# purN – Phosphoribosylglycinamide formyltransferase in Pseudomonas putida

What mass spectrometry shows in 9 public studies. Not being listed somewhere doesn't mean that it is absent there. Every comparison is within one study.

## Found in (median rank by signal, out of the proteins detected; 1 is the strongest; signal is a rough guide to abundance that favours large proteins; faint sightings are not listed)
cultured cells; rank 1300 of 2200 (8 studies, middle half 1200 to 1400)

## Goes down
Pseudomonas putida KT2440 wild-type strain cultures | acetate vs glucose as carbon source | quantified only in WT glucose (n=3)
Pseudomonas putida KT2440 wild-type strain cultures | glucose with acetate vs glucose alone | 2.2x (n=3)
Pseudomonas putida KT2440 engineered strain 2595 | 48 h vs 8 h in deepwell plates | 8.8x (n=3)
Pseudomonas putida KT2440 engineered strain 2595 | 24 h vs 8 h in tubes | 8.7x (n=3)
Pseudomonas putida KT2440 cells in early exponential growth | 0.2 mM NaF vs no NaF in crcB deletion | 1.5x (n=3)